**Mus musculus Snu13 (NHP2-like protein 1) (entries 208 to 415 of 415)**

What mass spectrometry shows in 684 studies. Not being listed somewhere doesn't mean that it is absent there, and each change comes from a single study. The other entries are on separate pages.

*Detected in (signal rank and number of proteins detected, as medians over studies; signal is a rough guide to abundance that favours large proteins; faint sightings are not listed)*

- circle of Willis: rank 1300 of 4000 (1 study)
- primary hepatocytes: rank 1500 of 4900 (2 studies, 640 to 2300)
- subcutaneous white adipose tissue: rank 1600 of 6100 (3 studies, 980 to 1800)
- dorsal root ganglion: rank 1900 of 7900 (3 studies, 1700 to 2500)
- kidney cortex: rank 900 of 1800 (1 study)
- sublingual gland: rank 1300 of 3900 (1 study)
- glomerular endothelial cells: rank 1400 of 4000 (1 study)
- colon: rank 1300 of 3400 (11 studies, middle half 1000 to 1500)
- brain endothelial cells: rank 1500 of 4900 (4 studies, 310 to 1700)
- frontal cortex: rank 1600 of 5400 (2 studies, 850 to 2300)
- naive CD8+ T cells: rank 1500 of 4700 (2 studies, 220 to 2800)
- colon enterocytes: rank 850 of 1500 (1 study)
- skin: rank 1100 of 2700 (3 studies, 610 to 1500)
- abscess interface (Mus musculus with Staphylococcus aureus): rank 1000 of 2200 (1 study)
- peripheral nerve: rank 1200 of 2900 (1 study)
- spinal cord stem cell cultures: rank 1600 of 4900 (1 study)
- colon secretory progenitor cells: rank 750 of 1100 (1 study)
- back skin: rank 1400 of 3600 (1 study)
- hippocampal CA pyramidal cell layer: rank 1400 of 3800 (1 study)
- tibialis anterior muscle: rank 1300 of 3000 (1 study)
- ileum: rank 1800 of 6100 (1 study)
- lineage-negative bone marrow cells: rank 1500 of 4000 (1 study)
- mesangial cells: rank 1400 of 3500 (1 study)
- cortical neurons (Mus musculus with West Nile virus): rank 1700 of 4800 (1 study)
- synovial fluid cells: rank 1300 of 3100 (1 study)
- hippocampal neurons: rank 2100 of 7300 (2 studies, 1800 to 2300)
- lymph node fibroblastic reticular cells: rank 1300 of 2800 (1 study)
- spinal cord: rank 1400 of 3400 (4 studies, 1400 to 1900)
- distal colon: rank 1900 of 6000 (1 study)
- subcutaneous adipose tissue: rank 2000 of 6200 (2 studies, 1300 to 2700)
- forepaw: rank 1500 of 3500 (1 study)
- monocytic MDSCs: rank 1100 of 1900 (1 study)
- tenocytes: rank 2000 of 6200 (1 study)
- pulmonary artery smooth muscle cells: rank 1200 of 2200 (1 study)
- cortical cultures: rank 1300 of 2700 (2 studies, 430 to 2200)
- alveolar macrophages: rank 1700 of 4000 (1 study)
- thoracic aorta: rank 2300 of 7900 (1 study)
- quadriceps muscle: rank 1700 of 4200 (2 studies, 820 to 2600)
- visceral adipose tissue: rank 2100 of 6300 (2 studies, 1400 to 2800)
- kidney: rank 1900 of 5100 (22 studies, middle half 1200 to 2300)
- right atrium: rank 2000 of 5500 (2 studies, 1200 to 2800)
- cardiac endothelial cells: rank 1200 of 2100 (1 study)
- submandibular gland: rank 1700 of 3900 (1 study)
- GT1-7 cells: rank 1600 of 3700 (1 study)
- cerebral cortex: rank 2200 of 6500 (10 studies, middle half 1400 to 3000)
- left ventricle: rank 1900 of 4900 (4 studies, 1700 to 2600)
- B16 cells: rank 2000 of 5600 (1 study)
- hippocampus: rank 1900 of 4800 (26 studies, middle half 1400 to 2300)
- proximal colon: rank 2100 of 5900 (1 study)
- kidney glomerulus: rank 2600 of 8800 (1 study)
- left atrium: rank 2000 of 5300 (2 studies, 1300 to 2800)
- paw skin: rank 2300 of 6900 (2 studies, 2000 to 2600)
- right ventricle: rank 2000 of 4900 (3 studies, 1500 to 2700)
- brain: rank 2100 of 5700 (34 studies, middle half 1900 to 2700)
- brown adipose tissue: rank 2100 of 5300 (6 studies, 1700 to 3000)
- heart: rank 1900 of 4500 (20 studies, middle half 1600 to 2300)
- cardiomyocytes: rank 2200 of 5800 (2 studies, 2000 to 2300)
- aorta: rank 1900 of 4400 (3 studies, 1300 to 2400)
- 8-cell embryo: rank 1700 of 3400 (2 studies, 840 to 2600)
- soleus muscle: rank 2100 of 4800 (5 studies, 1200 to 2400)
- MPC3 cells: rank 1500 of 2500 (1 study)
- heart left ventricle: rank 1800 of 3500 (2 studies, 1200 to 2400)
- gastrocnemius muscle: rank 2000 of 4100 (3 studies, 1400 to 2100)
- podocytes: rank 2300 of 5500 (2 studies, 1500 to 3100)
- ventral tegmental area: rank 1800 of 3200 (1 study)
- striatum: rank 2500 of 6100 (6 studies, 810 to 4800)
- cortex: rank 2400 of 5400 (2 studies, 2300 to 2400)
- kidney tubules: rank 2500 of 6100 (2 studies)
- sciatic nerve: rank 2600 of 6400 (5 studies, 1500 to 3300)
- skeletal muscle: rank 2100 of 4200 (6 studies, 720 to 3100)
- full-grown oocytes: rank 1900 of 3400 (1 study)
- cortical astrocytes: rank 2700 of 6500 (1 study)
- pericytes: rank 2300 of 5000 (1 study)
- hippocampal graft (Homo sapiens with Mus musculus): rank 2900 of 7600 (1 study)
- sperm: rank 2300 of 4600 (2 studies, 1600 to 3000)
- thalamus: rank 3400 of 8800 (1 study)
- cortical cultures (Mus musculus with Human alphaherpesvirus 1): rank 2300 of 4100 (1 study)
- ML-1 cells: rank 3000 of 7000 (1 study)
- MH22a cells: rank 3000 of 6300 (1 study)
- prefrontal cortex: rank 2900 of 5600 (4 studies, 2400 to 3400)
- primary neurons: rank 3700 of 9200 (1 study)
- muscle: rank 2300 of 3500 (1 study)
- B16-F10 cells: rank 3400 of 7400 (1 study)
- late 2-cell embryo: rank 2900 of 5200 (2 studies, 2400 to 3400)
- KP-1 cells: rank 2500 of 3600 (1 study)
- liver endothelial cells: rank 2700 of 4100 (1 study)
- cortico-hippocampal neurons: rank 2700 of 4000 (1 study)
- embryo head: rank 3700 of 7400 (1 study)
- corpus callosum: rank 3100 of 5100 (2 studies, 2800 to 3300)
- diaphragm: rank 3500 of 6100 (1 study)
- forebrain: rank 4100 of 7600 (1 study)

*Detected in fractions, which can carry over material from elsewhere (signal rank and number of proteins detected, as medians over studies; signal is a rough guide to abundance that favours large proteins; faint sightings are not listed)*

- Neuro-2a cells, insoluble fraction: rank 37 of 800 (1 study)
- pluripotent stem cells, chromatin: rank 130 of 5600 (1 study)
- liver, nucleus: rank 120 of 2800 (1 study)
- embryonic stem cells, acid-extracted histones: rank 78 of 1200 (1 study)
- embryonic stem cells, nucleus: rank 160 of 4200 (3 studies, 40 to 800)
- liver, pericentric heterochromatin: rank 120 of 2100 (1 study)
- embryonic stem cells, mitotic chromosomes: rank 180 of 3100 (1 study)
- embryonic stem cells, chromatin: rank 240 of 3400 (6 studies, 140 to 890)
- brain, nucleus: rank 240 of 3100 (1 study)
- embryonic stem cells, nuclear extract: rank 240 of 3200 (2 studies, 230 to 260)
- mesothelial cells, membranes: rank 380 of 6000 (1 study)
- hepatic stellate cells, membranes: rank 310 of 3900 (1 study)
- bone marrow, membranes: rank 460 of 8500 (1 study)
- small intestinal epithelial cells, membranes: rank 430 of 6400 (1 study)
- early differentiated embryonic stem cells, chromatin: rank 360 of 4200 (1 study)
- epiblast stem cells, chromatin: rank 350 of 4000 (1 study)
- brain, pericentric heterochromatin: rank 340 of 2800 (1 study)
- forebrain excitatory neurons, nucleus: rank 300 of 2100 (1 study)
- iKras PDAC cells, OOPS organic phase: rank 340 of 2600 (1 study)
- pachytene/diplotene/diakinesis spermatocytes, chromatin: rank 340 of 2000 (1 study)
- brain endothelial cells, extracellular vesicles: rank 540 of 4900 (1 study)
- liver, nuclear extract: rank 620 of 6500 (1 study)
- stem cells, chromatin: rank 560 of 4300 (1 study)
- leptotene/zygotene spermatocytes, chromatin: rank 360 of 1700 (1 study)
- embryonic fibroblasts, chromatin gradient fraction 3: rank 280 of 990 (1 study)
- prostate dorsolateral lobe, extracellular matrix: rank 310 of 1200 (1 study)
- cortical neuron soma, soma: rank 740 of 5800 (1 study)
- bone marrow, cytoplasm: rank 860 of 7300 (1 study)
- embryonic fibroblasts, chromatin gradient fraction 4: rank 440 of 1900 (1 study)
- neocortex, polysomes: rank 500 of 2000 (1 study)
- iKras PDAC cells, RNA-bound proteins (OOPS interface): rank 590 of 2600 (1 study)
- embryonic fibroblasts, chromatin gradient fraction 2: rank 500 of 1900 (1 study)
- mesothelial cells, cytosol: rank 790 of 4200 (1 study)
- kidney, nuclear extract: rank 1100 of 7200 (1 study)
- brain microvessels, microvascular fragments: rank 1300 of 9100 (1 study)
- bone marrow neutrophils, neutrophil extracellular traps: rank 950 of 4600 (1 study)
- lung, nuclear extract: rank 1300 of 7400 (1 study)
- embryonic stem cells, cytosol: rank 860 of 3300 (1 study)
- small intestinal epithelial cells, cytosol: rank 1100 of 4900 (1 study)
- gonadal white adipocytes, culture medium: rank 1200 of 6900 (1 study)
- C2C12 cells, nucleus: rank 1200 of 5800 (1 study)
- bone marrow neutrophils, neutrophil extracellular traps (Mus musculus with SFTS virus): rank 1200 of 4200 (1 study)
- MH-S cells, extracellular vesicles: rank 1200 of 4300 (1 study)
- cerebral cortex, cytosol: rank 2400 of 8200 (1 study)

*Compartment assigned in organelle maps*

- nucleus: kidney, liver
- nucleus, non-chromatin: E14TG2a cells

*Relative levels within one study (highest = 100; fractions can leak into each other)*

- blastocyst 100, morula 43, 8-cell embryo 18, 4-cell embryo 11, down to germinal vesicle oocytes 9
- thymus 100, spleen 89, lung 11
- blastocyst 100, morula 43, 8-cell embryo 23, late 2-cell embryo 15, down to MII oocytes 7
- microglia 100, BV-2 cells 41, cultured microglia 23
- large intestine 100, liver 95, stomach 82, bone marrow 74, down to heart 36
- dorsal root ganglion 100, dorsal spinal cord 94, paw skin 60, sciatic nerve 41
- fractions of neural stem cells: nucleus 100, cytosol 21, whole 18
- fractions of 4T1 cells: 2800 g pellet 100, small extracellular vesicles 79, large extracellular vesicles 70, blebbisomes 58

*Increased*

- 8-cell embryo vs 4-cell embryo — mouse oocytes and preimplantation embryos — 2-fold (n=3)
- trametinib plus nintedanib (3 days) vs untreated — secreted proteins in concentrated culture supernatant of mouse 9091 pancreatic cancer cells — 1.6-fold (n=3)
- trametinib plus nintedanib (7 days) vs untreated — secreted proteins in concentrated culture supernatant of mouse 9091 pancreatic cancer cells — 2.9-fold (n=3)
- blastocyst vs full-grown oocyte — blastocysts from C57BL/6J female x PWK/PhJ male mice, cultured in vitro from 8-cell embryos vs full-grown oocytes of C57BL/6J female mice — 11-fold (n=2)
- lysolecithin lesion at 7 dpi vs no injection — corpus callosum of mice — 1.6-fold (n=4)
- CYLD-deficient vs wild-type, day 4 of reprogramming — mouse embryonic fibroblasts and early iPSC colonies during reprogramming with Yamanaka factors — 1.7-fold (n=3)
- Bud23 knockout (Mck-Cre) vs Cre-negative littermate control — hearts of 26-day-old Bud23 fl/fl mice — 1.6-fold (n=3)
- heterozygous Chchd10 mutant knock-in vs wild type — heart tissue of mice — 1.4-fold (n=4)
- unilateral ureteral obstruction vs sham operation — kidney of adult mice — 1.5-fold (n=5)
- MYC-driven hepatocellular carcinoma (MYC on) vs normal liver (MYC off) — liver of LAP-tTA/tetO-MYC mice — 2.1-fold (n=9)
- liver-specific Lonp1 knockout vs wild type — liver of mice — 1.7-fold (n=3)
- IL-4 and IL-33 vs untreated — cultured primary mouse mast cells — 1.7-fold (n=4)
- IgE, IL-4 and IL-33 vs untreated — cultured primary mouse mast cells — 1.6-fold (n=4)
- morula vs 8-cell embryo — mouse oocytes and pre-implantation embryos, zona pellucida removed — 2.3-fold (n=2)
- valinomycin vs vehicle — mouse NIH-3T3 fibroblasts — 1.7-fold (n=3)
- valinomycin with oleic acid vs valinomycin alone — mouse NIH-3T3 fibroblasts — 1.7-fold (n=3)

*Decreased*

- activated vs naive — primary B cells from mouse lymph nodes — 2.4-fold (n=3)
- anti-CD40 + IL-4 (40 h) vs naive — B cells purified from lymph nodes of adult C57BL/6 mice — 1.5-fold (n=3)
- anti-IgM + IL-4 (40 h) vs naive — B cells purified from lymph nodes of adult C57BL/6 mice — 1.6-fold (n=3)
- Compound 27 Elovl1 inhibitor (7 days) vs vehicle — membrane fraction of bone marrow cells from INR leukemic mice co-cultured with bone marrow endothelial cells — 2.1-fold (n=3)
- Cct8 knockout vs wild type, resting — naive CD4 T cells sorted from lymph nodes of mice — 1.9-fold (n=3)
- C. rodentium-attached vs non-attached cells, wild-type infection at 6 dpi — EpCAM+ colonic epithelial cells sorted from distal colon of C57BL/6 mice — 1.4-fold (n=3)
- day 4 neutrophils vs day 0 progenitors, control cells — neutrophils differentiated from mouse Hoxb8 cells for 4 days vs mouse Hoxb8 cell-derived progenitors, before differentiation — 3.1-fold (n=3)
- high-fat diet-induced obesity vs chow-fed control — inguinal white adipose tissue of adult male C57BL/6J mice — 1.5-fold (n=5)
- differentiated enterocyte-like state (Wnt inhibition with IWP-2) vs crypt-like state (Wnt stimulation with CHIR99021) — mini-gut organoids grown from mouse Lgr5+ intestinal stem cells in Matrigel — 1.7-fold (n=3)
- differentiated (Wnt inhibition, IWP-2) vs crypt-like (Wnt stimulation, CHIR99021) — mini-gut organoids grown in Matrigel from mouse Lgr5+ intestinal stem cells — 1.7-fold (n=3)
- 4 weeks vs 1 week of age — kidney of C57BL/6J mice — 2-fold (n=10)
- postnatal day 1 vs embryonic day 15.5, wild type — whole lenses of postnatal day 1 C57BL/6J mice vs whole lenses of embryonic day 15.5 C57BL/6J mice — 1.4-fold (n=3)
- postnatal day 5 vs day 2 — oocytes isolated from mouse ovaries — 2.4-fold (n=6)
- beta-cell Atg7 knockout vs littermate control — islets of Langerhans from young adult mice — 1.5-fold (n=3)
- early diplotene vs late pachytene spermatocytes — sorted male germ cells from mouse testis — 1.5-fold (n=3)
- activated (CD11a-positive) vs control (CD11a-negative) CD4+ T cells, in wild-type mice — flow-sorted splenic CD4+ T cells from Plasmodium chabaudi-infected mice at day 6 of infection — 1.6-fold (n=3)
- activated (CD11a-positive) vs control (CD11a-negative) CD4+ T cells, in P2rx7 knockout mice — flow-sorted splenic CD4+ T cells from Plasmodium chabaudi-infected mice at day 6 of infection — 1.6-fold (n=3)

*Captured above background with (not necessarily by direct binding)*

- anti-RBM5 rabbit antibody pull-down vs no-antibody control, wild type — brain tissue of wild-type and R6/2 Huntington's disease model mice, co-immunoprecipitation — quantified only in WT RBM5 rabbit Ab (n=4)
- 10 µM sterculic acid vs vehicle, no LPS — streptavidin pull-downs of biotin-tetrazine clicked proteins from mouse DC2.4 dendritic cells — 2.6-fold (n=3)
- 10 µM sterculic acid vs vehicle, both after 100 ng/mL LPS for 24 h — streptavidin pull-downs of biotin-tetrazine clicked proteins from mouse DC2.4 dendritic cells — 3.5-fold (n=3)
- HDAC1-FLAG pull-down vs control pull-down — anti-FLAG pull-downs from mouse embryonic fibroblasts — quantified only in HDAC1-FLAG (n=4)
- flow-sorted mitotic chromosomes vs mitotic lysate pellet — mitotic lysate pellet of metaphase-arrested mouse E14Tg2a embryonic stem cells — 4-fold (n=3)
- FLAG-Eif4a2 isoform 1 pull-down vs empty FLAG vector — anti-FLAG pull-downs from Eif4a2-knockout mouse embryonic stem cells — 6-fold (n=3)
- mTurbo-RBM7 (10 min biotin) vs untagged cells (10 min biotin) — streptavidin pull-downs from mouse embryonic stem cells — 2.6-fold (n=3)
- let-7c pull-down vs beads alone — RNA pull-downs from mouse Neuro-2a cells — 12-fold (n=3)
- FLAG-Trnp1 pull-down vs untagged Trnp1 control — anti-FLAG pull-downs from nuclear extracts of mouse P19 cells expressing Trnp1 — 2.1-fold (n=3)
- EED pull-down from wild-type vs Eed knockout cells — anti-EED pull-downs from mouse trophoblast stem cells — 2-fold (n=3)

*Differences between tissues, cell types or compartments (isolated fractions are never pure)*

- brain capillary fraction vs whole brain lysate — Mus musculus — 2-fold higher (n=4)
- isolated brain endothelial cells vs full brain tissue — Mus musculus — 4.1-fold higher (n=4)
- dentate gyrus granule cells vs CA pyramidal cells — Mus musculus — 2-fold higher (n=2)
- villi vs crypts, both pair-fed — Mus musculus — 2.7-fold lower (n=7)
- kidney vs liver, ZT4 — Mus musculus nuclear extract — 2.2-fold lower (n=3)
- kidney vs liver, ZT10 — Mus musculus nuclear extract — 3.2-fold lower (n=3)
- liver vs brain — Mus musculus — 1.6-fold higher (n=2)
- lung vs liver, ZT7 — Mus musculus nuclear extract — 2.4-fold lower (n=3)
- nucleus vs whole cell input — mouse neural stem cells — 5.6-fold higher (n=4)
- nucleus vs cytosol — mouse neural stem cells — 4.5-fold higher (n=4)
- sorted mast cells vs total peritoneal exudate cells — Mus musculus — 2.3-fold lower (n=6)
- pDC vs cDC1 — Mus musculus — 1.9-fold lower (n=4)
- pDC vs cDC2 — Mus musculus — 3.4-fold higher (n=4)
- TIS vs parental cell lysate — Mus musculus T-cell blasts — 11-fold lower (n=3)
- TIS vs parental cell lysate — Mus musculus T-cell blasts — 16-fold lower (n=3)
- exosomes vs parental cell lysate — Mus musculus T-cell blasts — 4.3-fold lower (n=3)

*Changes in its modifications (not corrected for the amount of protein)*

- S122 phosphorylation (Q9D0T1): dexamethasone vs untreated, both insulin-stimulated — mouse 3T3-L1 adipocytes differentiated in culture — 1.5-fold higher (n=4)
- S122 phosphorylation (Q9D0T1): TNF vs untreated, both insulin-stimulated — mouse 3T3-L1 adipocytes differentiated in culture — 1.8-fold higher (n=4)
- S122 phosphorylation (Q9D0T1): human ULK1 re-expression vs vector control, both starved in HBSS — ULK1/ULK2 double knockout mouse embryonic fibroblasts — 4.5-fold higher (n=5)
- S122 phosphorylation (Q9D0T1): 72 h of epiblast-like cell induction vs untreated — mouse embryonic stem cells (E14TG2a) differentiated towards epiblast-like cells — 2.3-fold lower (n=4)